## Mus musculus Radial spoke head 14 homolog (Rsph14)

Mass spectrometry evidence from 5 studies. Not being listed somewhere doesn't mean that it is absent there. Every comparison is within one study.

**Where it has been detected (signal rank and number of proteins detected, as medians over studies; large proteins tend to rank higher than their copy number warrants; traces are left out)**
- sperm: no. 1100 of 4600 (2 studies, 910 to 1200)
- lung: no. 4900 of 7900 (1 study)
- testis: no. 5400 of 8400 (1 study)

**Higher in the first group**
- sorted male germ cells from mouse testis; early diplotene vs late pachytene spermatocytes: 1.7× (n=3)